**Gelatinase (gelE) in Enterococcus faecalis**

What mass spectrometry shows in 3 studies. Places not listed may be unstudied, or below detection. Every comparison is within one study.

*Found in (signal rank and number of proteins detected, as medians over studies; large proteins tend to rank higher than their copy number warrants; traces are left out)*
• cultured cells: rank 240 of 1700 (2 studies, 30 to 450)

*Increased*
• 4 h vs 1 h after dilution into fresh BHI — Enterococcus faecalis OG1RF cultures in BHI broth — 4.1-fold (n=3)
• 6 h vs 1 h after dilution into fresh BHI — Enterococcus faecalis OG1RF cultures in BHI broth — 1.6-fold (n=3)